== Caenorhabditis elegans pyk-2 (Pyruvate kinase) ==

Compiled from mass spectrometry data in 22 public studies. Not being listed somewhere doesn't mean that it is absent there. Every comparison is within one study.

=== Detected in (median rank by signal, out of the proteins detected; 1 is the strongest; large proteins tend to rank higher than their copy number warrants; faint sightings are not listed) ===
dauer larva; no. 85 of 3100 (1 study)
larva; no. 130 of 3300 (1 study)
young adult; no. 810 of 4900 (3 studies, 600 to 910)
whole organism; no. 910 of 4500 (5 studies, 840 to 1300)
gonad; no. 730 of 2500 (1 study)
whole animal; no. 1100 of 4700 (4 studies, 710 to 1200)
intestine; no. 770 of 2100 (1 study)
whole body; no. 1500 of 4900 (4 studies, 610 to 2300)
adult worm; no. 1300 of 2100 (1 study)

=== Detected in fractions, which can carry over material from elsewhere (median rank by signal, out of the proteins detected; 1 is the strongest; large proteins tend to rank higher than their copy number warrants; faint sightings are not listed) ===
whole-animal lysate, insoluble fraction; no. 490 of 2700 (1 study)
whole-animal lysate, soluble fraction; no. 630 of 4000 (1 study)
whole animal, insoluble fraction; no. 960 of 3900 (1 study)

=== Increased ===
adult day 5 vs adult day 1 — single whole adult Caenorhabditis elegans worms — 2.5-fold (n=11)
added Sip1 vs no added chaperone — insoluble fraction of lysate from non-synchronized hsp-17 deletion Caenorhabditis elegans heated at 37 °C — 1.5-fold (n=4)
daf-2(e1370) vs wild type, both at day 15 of adulthood — whole adult C. elegans worms — 2.7-fold (n=4)

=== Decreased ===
adult day 10 vs adult day 5 — single whole adult Caenorhabditis elegans worms — 2.2-fold (n=10)
day 6 vs day 0, wild type — insoluble protein aggregates from Caenorhabditis elegans — 1.9-fold (n=3)
ufd-3 mutant vs wild type — whole Caenorhabditis elegans worms — 1.8-fold (n=3)
day 15 vs day 1 of adulthood, wild type — whole adult C. elegans worms — 2.4-fold (n=4)

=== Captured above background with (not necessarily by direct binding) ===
SUTU-7::TurboID pull-down vs rab-3 promoter TurboID control pull-down — streptavidin pull-downs from whole-worm lysates of Caenorhabditis elegans — 7.8-fold (n=3)